## GOLGA3 (Golgin subfamily A member 3) in Homo sapiens (entries 1 to 283 of 850)

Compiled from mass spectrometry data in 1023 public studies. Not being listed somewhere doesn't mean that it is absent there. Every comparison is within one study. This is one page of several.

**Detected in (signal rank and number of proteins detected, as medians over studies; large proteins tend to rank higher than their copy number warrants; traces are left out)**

* hepatocyte spheroids [rank 66 of 3100 (1 study)]
* alveoli [rank 67 of 1400 (1 study)]
* small airway [rank 120 of 2600 (1 study)]
* NCI-H929 cells [rank 220 of 8500 (1 study)]
* endometrial organoids [rank 85 of 1100 (1 study)]
* RERF-LC-KJ cells [rank 150 of 3300 (1 study)]
* fibroblasts (Homo sapiens with Murine respirovirus) [rank 230 of 7300 (1 study)]
* RC-K8 cells [rank 250 of 7800 (1 study)]
* HFFF2 cells [rank 230 of 6700 (1 study)]
* urothelial cells [rank 260 of 7500 (1 study)]
* urothelial cells (Homo sapiens with BK polyomavirus) [rank 260 of 7500 (1 study)]
* MRC-5 cells (Homo sapiens with Simian adenovirus Y25 with Severe acute respiratory syndrome coronavirus 2) [rank 240 of 5900 (1 study)]
* lung microvascular endothelial cells [rank 220 of 4600 (1 study)]
* HFFF-TERT fibroblasts (Homo sapiens with human cytomegalovirus) [rank 250 of 5800 (1 study)]
* osteoblasts [rank 280 of 7100 (1 study)]
* cardiac organoids [rank 290 of 6600 (1 study)]
* renal proximal tubular epithelial cells [rank 320 of 7500 (1 study)]
* 1BR3-hTERT cells [rank 320 of 7400 (1 study)]
* renal proximal tubular epithelial cells (Homo sapiens with BK polyomavirus) [rank 330 of 7500 (1 study)]
* MCF7 and T47D cells [rank 340 of 7400 (1 study)]
* mesangial cells [rank 340 of 6800 (1 study)]
* fibroblasts (Homo sapiens with Human betaherpesvirus 5) [rank 340 of 6900 (1 study)]
* THP-1 macrophages (Homo sapiens with Vaccinia virus) [rank 350 of 7200 (1 study)]
* anterior lens capsule [rank 310 of 5500 (1 study)]
* OCI-Ly1 cells [rank 380 of 7900 (1 study)]
* MEL202 R625G-DEG cells [rank 380 of 7900 (1 study)]
* pleura [rank 320 of 5500 (1 study)]
* B cells [rank 300 of 4400 (2 studies, 260 to 330)]
* JJN-3 cells [rank 420 of 8400 (1 study)]
* ABC-1 cells [rank 280 of 3300 (1 study)]
* MDA-MB-231-LM2 cells [rank 360 of 5600 (1 study)]
* TIG-3 cells [rank 400 of 6700 (1 study)]
* Ishikawa cells [rank 410 of 6800 (1 study)]
* NALM-6 cells [rank 450 of 8100 (1 study)]
* HFFF-TERT fibroblasts (Homo sapiens with Human betaherpesvirus 5) [rank 430 of 7000 (2 studies, 330 to 520)]
* giant cell tumor of bone cells [rank 450 of 7000 (1 study)]
* cultured breast cell line [rank 470 of 6900 (1 study)]
* HCCLM3 cells [rank 440 of 5800 (1 study)]
* bone marrow stromal stem cells [rank 350 of 3700 (1 study)]
* GSC456 glioblastoma stem cells [rank 490 of 7000 (1 study)]
* KBM-7 cells [rank 520 of 7500 (1 study)]
* dorsolateral prefrontal cortex [rank 320 of 2800 (1 study)]
* synovial membrane [rank 510 of 7000 (1 study)]
* mammary xenograft tumor (Homo sapiens with Mus musculus) [rank 570 of 8100 (1 study)]
* kidney tubular epithelial cells [rank 620 of 9200 (1 study)]
* HFFF-TERT fibroblasts [rank 530 of 6900 (2 studies, 260 to 810)]
* HFFF-TERT fibroblasts (Homo sapiens with Vaccinia virus) [rank 560 of 6900 (2 studies, 270 to 840)]
* bone marrow mesenchymal stem cells [rank 500 of 5500 (2 studies, 260 to 740)]
* epithelium overlying fibroblastic foci [rank 350 of 2500 (1 study)]
* KARPAS-45 cells [rank 410 of 3400 (1 study)]
* honeycomb cyst airway [rank 430 of 3500 (1 study)]
* osteosarcoma cells [rank 610 of 7100 (1 study)]
* cytotrophoblast progenitor cells [rank 400 of 2900 (1 study)]
* luminal progenitor cells [rank 570 of 5800 (1 study)]
* prefrontal cortex [rank 710 of 8500 (1 study)]
* OVCAR-8 cells [rank 610 of 6300 (2 studies, 570 to 650)]
* HFFF2 cells (Homo sapiens with Human betaherpesvirus 5) [rank 640 of 6800 (1 study)]
* urothelial tumoroids [rank 490 of 3800 (1 study)]
* cancer cell lines [rank 670 of 6900 (2 studies, 570 to 770)]
* embryoid bodies [rank 690 of 7200 (1 study)]
* fibroblasts (Homo sapiens with human cytomegalovirus) [rank 670 of 6600 (1 study)]
* SK-MEL-28 cells [rank 860 of 11000 (1 study)]
* A549-hACE2 cells [rank 690 of 6700 (1 study)]
* synovial fibroblasts [rank 540 of 4100 (2 studies, 180 to 900)]
* ovarian clear cell carcinoma cells [rank 660 of 6100 (1 study)]
* pancreatic stroma [rank 620 of 5300 (1 study)]
* lentoid bodies [rank 810 of 8700 (1 study)]
* A549-hACE2 cells (Homo sapiens with Severe acute respiratory syndrome coronavirus 2) [rank 710 of 6700 (1 study)]
* NCI-H1568 cells [rank 740 of 7200 (1 study)]
* TEX cells [rank 730 of 6800 (1 study)]
* CD4+ CAR-T cells [rank 640 of 5100 (1 study)]
* mesenchymal stem cells [rank 720 of 6300 (3 studies, 270 to 1100)]
* 1321N1 cells [rank 950 of 11000 (1 study)]
* naive pluripotent stem cells [rank 600 of 4300 (1 study)]
* AC16 cells (Homo sapiens with Severe acute respiratory syndrome coronavirus 2) [rank 620 of 4400 (1 study)]
* bone marrow plasma cells [rank 660 of 4900 (2 studies, 220 to 1100)]
* HCA2 fibroblasts [rank 430 of 2000 (1 study)]
* skin dermal-epidermal junction [rank 290 of 920 (1 study)]
* D283 Med cells [rank 950 of 9600 (1 study)]
* LNCaP AI cells [rank 800 of 6700 (1 study)]
* K029A cells [rank 800 of 6600 (1 study)]
* MRC-5 cells [rank 680 of 4700 (2 studies, 260 to 1100)]
* KM12L4a cells [rank 750 of 5600 (1 study)]
* meibomian gland carcinoma cells [rank 640 of 3800 (1 study)]
* SNU-C5 cells (Homo sapiens with Escherichia coli) [rank 990 of 9100 (1 study)]
* A549 cells (Homo sapiens with Simian adenovirus Y25 with Severe acute respiratory syndrome coronavirus 2) [rank 840 of 6400 (1 study)]
* SNU-C5 cells [rank 930 of 8000 (1 study)]
* valve interstitial cells [rank 910 of 7600 (1 study)]
* LM2 cells [rank 900 of 7400 (1 study)]
* Tig120 fibroblasts [rank 620 of 3500 (1 study)]
* LS180 cells [rank 1100 of 11000 (1 study)]
* BT-474 cells [rank 810 of 5800 (4 studies, 190 to 2900)]
* testis [rank 660 of 3900 (2 studies, 560 to 770)]
* iPSC-derived neural cells [rank 980 of 8300 (1 study)]
* Kasumi-1 cells [rank 730 of 4500 (3 studies, 530 to 1500)]
* tumor [rank 860 of 6200 (1 study)]
* colon cancer cells [rank 850 of 6100 (1 study)]
* pericytes (Homo sapiens with Severe acute respiratory syndrome coronavirus 2) [rank 880 of 6500 (1 study)]
* iPSC-derived retinal pigment epithelium [rank 950 of 7600 (1 study)]
* nucleus pulposus [rank 320 of 830 (1 study)]
* prostate tumor orthograft (Homo sapiens with Mus musculus) [rank 600 of 3000 (1 study)]
* BJ fibroblasts [rank 560 of 2500 (1 study)]
* BJ-5ta cells [rank 900 of 6400 (1 study)]
* SK-BR-3 cells [rank 860 of 5700 (2 studies, 570 to 1200)]
* pericytes (Homo sapiens with Human immunodeficiency virus 1 with Severe acute respiratory syndrome coronavirus 2) [rank 940 of 6500 (1 study)]
* Ewing sarcoma cells [rank 1000 of 7300 (1 study)]
* nasal mucosa [rank 740 of 4000 (1 study)]
* TT cells [rank 1100 of 8100 (1 study)]
* foreskin fibroblasts [rank 650 of 3000 (3 studies, 130 to 1800)]
* MOLT-4 cells [rank 890 of 5600 (2 studies, 680 to 1100)]
* A-498 cells [rank 880 of 5300 (2 studies, 310 to 1400)]
* SQ20B cells [rank 690 of 3200 (1 study)]
* Huh7 cells (Homo sapiens with MERS coronavirus) [rank 1000 of 6900 (1 study)]
* KMS-34 cells [rank 840 of 4700 (1 study)]
* SNU-423 cells [rank 1000 of 6600 (1 study)]
* GAMG cells [rank 1000 of 7000 (2 studies, 500 to 1600)]
* HaCaT cells (Homo sapiens with Human alphaherpesvirus 1) [rank 960 of 5800 (1 study)]
* U1 cells (Homo sapiens with Human immunodeficiency virus 1) [rank 1000 of 6400 (1 study)]
* iPSC-derived midbrain progenitor cells [rank 1000 of 6700 (1 study)]
* SW1990 cells [rank 1100 of 7000 (1 study)]
* SCC61 cells [rank 750 of 3300 (1 study)]
* maternal-fetal contact region [rank 460 of 1200 (1 study)]
* choroid plexus organoids [rank 1100 of 6300 (1 study)]
* bronchial epithelial cells (Homo sapiens with Severe acute respiratory syndrome coronavirus 2) [rank 980 of 5400 (1 study)]
* dermal microvascular endothelial cells [rank 1100 of 6700 (2 studies, 550 to 1600)]
* hTERT RPE-1 cells [rank 1100 of 7100 (3 studies, 300 to 2200)]
* peripheral blood leukocytes [rank 860 of 4100 (1 study)]
* articular chondrocytes [rank 1100 of 7200 (1 study)]
* tumor pericytes [rank 1000 of 5600 (1 study)]
* peripheral blood mononuclear cells [rank 1000 of 5900 (5 studies, 460 to 3200)]
* Ewing sarcoma xenograft tumors (Homo sapiens with Mus musculus) [rank 1000 of 5600 (1 study)]
* midbrain organoids [rank 900 of 4400 (2 studies, 500 to 1300)]
* SU.86.86 cells [rank 1200 of 7900 (1 study)]
* iPSC-derived neuronal cells [rank 1200 of 7600 (1 study)]
* WM239A cells [rank 1200 of 7200 (1 study)]
* Hs 578T cells [rank 1000 of 5600 (2 studies, 390 to 1700)]
* naive B cells [rank 800 of 3300 (2 studies, 280 to 1300)]
* HK-2 cells (Homo sapiens with Severe acute respiratory syndrome coronavirus 2) [rank 920 of 4300 (1 study)]
* pancreatic tumor [rank 1200 of 7600 (3 studies, 1100 to 2000)]
* BeWo b30 cells [rank 890 of 4000 (1 study)]
* bronchial epithelial cells [rank 1000 of 5500 (1 study)]
* hepatic progenitor cells [rank 830 of 3400 (1 study)]
* T24 cells [rank 1100 of 5700 (3 studies, 480 to 3200)]
* SGBS preadipocytes [rank 730 of 2600 (1 study)]
* thymus [rank 800 of 3100 (1 study)]
* bronchial epithelial cells (Homo sapiens with Severe acute respiratory syndrome-related coronavirus) [rank 1100 of 5400 (1 study)]
* prostate cancer organoids [rank 1200 of 7100 (1 study)]
* myoblasts (Homo sapiens with Zika virus) [rank 830 of 3300 (1 study)]
* endothelial cells [rank 960 of 4300 (1 study)]
* low-grade serous ovarian carcinoma cell lines [rank 1100 of 5500 (1 study)]
* cartilage chondrocytes [rank 810 of 3100 (1 study)]
* head and neck squamous cell carcinoma tumor [rank 1400 of 9200 (1 study)]
* COR-L24 cells [rank 1400 of 8500 (1 study)]
* pericytes [rank 1200 of 6500 (1 study)]
* embryo [rank 510 of 1200 (1 study)]
* A549 cells (Homo sapiens with Severe acute respiratory syndrome coronavirus 2) [rank 990 of 4500 (3 studies, 850 to 1500)]
* Huh7 cells (Homo sapiens with SARS coronavirus) [rank 1200 of 6500 (1 study)]
* U-87 MG cells [rank 1300 of 7400 (3 studies, 1100 to 3100)]
* JSQ-3 cells [rank 840 of 3300 (1 study)]
* myoblasts [rank 860 of 3400 (1 study)]
* skeletal muscle fibers [rank 790 of 2800 (2 studies, 480 to 1100)]
* iPSC-derived astrocytes (Homo sapiens with JC polyomavirus) [rank 1300 of 7600 (1 study)]
* dental pulp stem cells [rank 990 of 4400 (1 study)]
* pancreatic neuroendocrine neoplasm [rank 1300 of 7000 (1 study)]
* hepatocyte-like cells [rank 870 of 3300 (1 study)]
* SiHa cells (Homo sapiens with Human papillomavirus type 16) [rank 960 of 3900 (1 study)]
* MO3.13 cells [rank 650 of 1800 (2 studies, 440 to 870)]
* hepatic stellate cells [rank 1200 of 6400 (1 study)]
* MDA-MB-468 cells [rank 1200 of 6200 (4 studies, 480 to 2000)]
* NP/inner annulus fibrosus [rank 480 of 990 (1 study)]
* exocrine pancreas parenchyma [rank 1200 of 5900 (1 study)]
* BT-549 cells [rank 1200 of 5900 (4 studies, 610 to 1800)]
* KM12 cells [rank 1100 of 5500 (2 studies, 660 to 1600)]
* cervical squamous cell carcinoma cells [rank 1300 of 6300 (1 study)]
* RKO cells [rank 1200 of 5600 (8 studies, middle half 720 to 1700)]
* SKOV3-IP1 cells [rank 1300 of 6300 (1 study)]
* skin-derived mast cells [rank 1000 of 4100 (1 study)]
* pancreatic cancer cell lines [rank 940 of 3500 (1 study)]
* exocrine pancreas [rank 1200 of 5800 (2 studies)]
* SeAx cells [rank 940 of 3500 (1 study)]
* metastatic pancreatic ductal adenocarcinoma tumor [rank 1300 of 7000 (1 study)]
* HEK293 Flp-In cells [rank 1500 of 8400 (1 study)]
* neutrophils [rank 840 of 2700 (2 studies, 220 to 1500)]
* urothelial tumor cells [rank 1000 of 3700 (1 study)]
* ventricular zone [rank 840 of 2600 (1 study)]
* induced neurons [rank 1400 of 7600 (3 studies, 520 to 3200)]
* Panc 10.05 cells [rank 1200 of 5500 (1 study)]
* SaOS-2 cells [rank 1400 of 7000 (1 study)]
* T cells [rank 1000 of 3700 (7 studies, 420 to 2100)]
* MD55A3 cells [rank 1500 of 7700 (1 study)]
* 451Lu cells [rank 1100 of 4000 (1 study)]
* T-ALL cells [rank 1500 of 7500 (1 study)]
* cultured adipocytes [rank 1400 of 6000 (1 study)]
* liver spheroids [rank 1400 of 5900 (1 study)]
* HPNE cells [rank 1200 of 4900 (1 study)]
* circulating osteoprogenitor cells [rank 940 of 2900 (1 study)]
* bone marrow mesenchymal stromal cells [rank 1200 of 4800 (2 studies, 800 to 1700)]
* liver sinusoidal endothelial cells [rank 1500 of 6800 (1 study)]
* pluripotent stem cells [rank 1300 of 5600 (1 study)]
* melanoma [rank 1500 of 7300 (3 studies, 1500 to 1800)]
* lymphoma cell lines [rank 1700 of 9100 (1 study)]
* PNT1A cells [rank 1300 of 5300 (1 study)]
* CD34+ hematopoietic stem/progenitor cells [rank 1500 of 7000 (1 study)]
* tonsil [rank 1300 of 5000 (1 study)]
* HFF-1 cells (Homo sapiens with Human betaherpesvirus 5) [rank 1300 of 5100 (1 study)]
* Huh7 cells (Homo sapiens with Severe acute respiratory syndrome coronavirus 2) [rank 1400 of 5900 (2 studies, 610 to 2200)]
* dermal lymphatic endothelial cells [rank 1200 of 4600 (1 study)]
* A549 cells (Homo sapiens with Influenza B virus) [rank 1300 of 5300 (1 study)]
* inner annulus fibrosus [rank 570 of 970 (1 study)]
* U937 cells [rank 1400 of 5400 (6 studies, 500 to 1800)]
* A1847 cells [rank 1200 of 4400 (1 study)]
* dermal fibroblasts [rank 1400 of 5300 (10 studies, middle half 1200 to 1700)]
* cortical organoids [rank 1300 of 4900 (3 studies, 670 to 1400)]
* OECM-1 cells [rank 1500 of 6700 (1 study)]
* Hep3B2.1-7 cells [rank 1500 of 6600 (1 study)]
* KYSE-270 cells [rank 1700 of 8300 (1 study)]
* SIG-M5 cells [rank 1400 of 5800 (1 study)]
* monocytes [rank 1100 of 3100 (2 studies, 570 to 1500)]
* coronary artery smooth muscle cells [rank 1200 of 3600 (2 studies, 1100 to 1200)]
* iPSC-derived myoblasts [rank 1500 of 5700 (1 study)]
* MCF-7 cells [rank 1600 of 6400 (21 studies, middle half 890 to 2800)]
* glioblastoma cells [rank 1600 of 6800 (4 studies, 640 to 3700)]
* retinal pigment epithelium [rank 1600 of 7100 (1 study)]
* KG-1a cells [rank 1500 of 6000 (1 study)]
* Flp-In 293 cells [rank 1700 of 7700 (1 study)]
* frontal lobe [rank 1100 of 3000 (1 study)]
* U251 cells [rank 1500 of 5400 (3 studies, 1200 to 3600)]
* VCaP cells [rank 1600 of 6300 (2 studies, 960 to 2200)]
* fibroblasts [rank 1600 of 6800 (5 studies, 220 to 3300)]
* LS1034 cells [rank 1800 of 7900 (1 study)]
* iPSC-derived cardioids [rank 1400 of 4600 (1 study)]
* KM12C cells [rank 1600 of 6800 (1 study)]
* UT-7 cells [rank 1500 of 5900 (1 study)]
* skin fibroblasts [rank 1300 of 3900 (8 studies, middle half 990 to 1500)]
* kidney tubulointerstitium [rank 1700 of 6800 (1 study)]
* HFF-1 cells [rank 1400 of 4700 (4 studies, 49 to 2800)]
* mammary epithelial and breast cancer cell lines [rank 1300 of 4300 (1 study)]
* PANC-1 cells [rank 1600 of 6200 (6 studies, 880 to 4200)]
* EBC-1 cells [rank 1400 of 5000 (2 studies, 330 to 2500)]
* A549 cells (Homo sapiens with Human adenovirus C serotype 5) [rank 1500 of 5600 (1 study)]
* CD4+CCR6+ T cells [rank 1400 of 5000 (1 study)]
* pancreatic islets [rank 1400 of 4700 (3 studies, 920 to 1400)]
* trophectoderm stem cells [rank 1100 of 3000 (1 study)]
* cholangiocytes [rank 1800 of 7500 (1 study)]
* gastric cancer cell lines [rank 1800 of 7500 (1 study)]
* adipose tissue mast cells [rank 1100 of 3000 (1 study)]
* T2 cells [rank 1400 of 4700 (1 study)]
* cancer-associated fibroblasts [rank 1700 of 6700 (2 studies, 380 to 3000)]
* glioma stem cells [rank 1700 of 7000 (3 studies, 1600 to 2000)]
* Calu-3 cells (Homo sapiens with Severe acute respiratory syndrome coronavirus 2) [rank 1800 of 7400 (4 studies, 300 to 2700)]
* NB4 cells [rank 1500 of 4900 (2 studies, 1400 to 1600)]
* ME-1 cells [rank 1600 of 5800 (1 study)]
* A549 cells (Homo sapiens with Influenza A virus) [rank 1800 of 7100 (4 studies, 1400 to 3400)]
* Expi293F cells [rank 1200 of 3400 (1 study)]
* HLE-B3 cells [rank 1400 of 4600 (1 study)]
* colon mucosa [rank 1400 of 4600 (2 studies, 1400 to 1500)]
* A375 cells [rank 1600 of 6100 (11 studies, middle half 1300 to 2500)]
* Caco-2 cells [rank 1600 of 6000 (4 studies, 940 to 2400)]
* LM3 cells [rank 1500 of 5300 (1 study)]
* sperm [rank 1500 of 5000 (3 studies, 1200 to 4500)]
* N/TERT-1 keratinocytes [rank 1800 of 6900 (1 study)]
* H4 cells [rank 1500 of 5100 (1 study)]
* Caco-2 cells (Homo sapiens with Severe acute respiratory syndrome coronavirus 2) [rank 1500 of 5200 (3 studies, 1300 to 1600)]
* HPAC cells [rank 1400 of 4300 (2 studies, 1200 to 1600)]
* SUM159PT cells [rank 1600 of 5600 (5 studies, 330 to 3100)]
* Patu-T cells [rank 1100 of 2800 (1 study)]
* blastocyst [rank 1600 of 5800 (1 study)]
* HEK293T cells (Homo sapiens with Severe acute respiratory syndrome coronavirus 2) [rank 1600 of 5200 (1 study)]
* ACHN cells [rank 1300 of 3400 (1 study)]
* HEL92.1.7 cells [rank 1600 of 5800 (1 study)]
* ARPE-19 cells [rank 1700 of 6600 (2 studies, 490 to 3000)]
* lung [rank 1800 of 7300 (4 studies, 930 to 3500)]
* BxPC-3 cells [rank 1200 of 3300 (3 studies, 1200 to 1600)]
* ML-2 cells [rank 1700 of 5800 (1 study)]
* Hs 766T cells [rank 1100 of 2400 (2 studies, 900 to 1200)]
* NB1 cells [rank 2000 of 8300 (2 studies, 230 to 3800)]
* blood platelets [rank 1300 of 3700 (2 studies, 630 to 2000)]
* Purkinje cells [rank 1300 of 3400 (1 study)]
* SK-OV-3 cells [rank 1400 of 3900 (5 studies, 850 to 2200)]
* Calu-3 cells [rank 1900 of 7400 (2 studies, 1200 to 2600)]
* THP-1 macrophages [rank 1600 of 5200 (8 studies, middle half 1200 to 2100)]
* HAP1 cells [rank 1900 of 7100 (10 studies, middle half 1500 to 3200)]
* T47D cells [rank 1500 of 4800 (7 studies, 180 to 3500)]